Title: Metabolites matched by spectral library in co-cultures of a type VI secretion-deficient Pseudomonas chlororaphis with Bacillus subtilis

A Pseudomonas chlororaphis PCL1606 mutant lacking the baseplate protein ImpA (TssA) was grown on LB agar next to wild-type Bacillus subtilis NCIB3610 for 24 to 96 hours. Without ImpA the Pseudomonas type VI secretion system, a contact-dependent protein-injection machine, does not work. In this interaction that system is what stimulates Bacillus sporulation. Compounds were named by matching fragmentation spectra to public libraries.

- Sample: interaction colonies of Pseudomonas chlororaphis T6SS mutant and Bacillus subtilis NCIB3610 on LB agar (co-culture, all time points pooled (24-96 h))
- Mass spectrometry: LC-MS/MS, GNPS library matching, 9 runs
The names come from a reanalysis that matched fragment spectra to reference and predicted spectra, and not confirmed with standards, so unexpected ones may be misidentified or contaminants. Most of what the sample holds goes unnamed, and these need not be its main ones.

2-n-Hexyl-5-n-propylresorcinol: identified in 9 of 9 runs; C10:0 N-Acyl arginine: identified in 8 of 9 runs; C10:0 N-Acyl tyrosine: identified in 7 of 9 runs; Dihydroaeruginoic acid: identified in 7 of 9 runs; Lumichrome: identified in 4 of 9 runs; Tyr-C8:0: identified in 3 of 9 runs.

The list includes the antifungal 2-hexyl-5-propylresorcinol and the siderophore-pathway intermediate dihydroaeruginoic acid, both Pseudomonas products, together with fatty-acyl amino acids. Both species are present in the sample.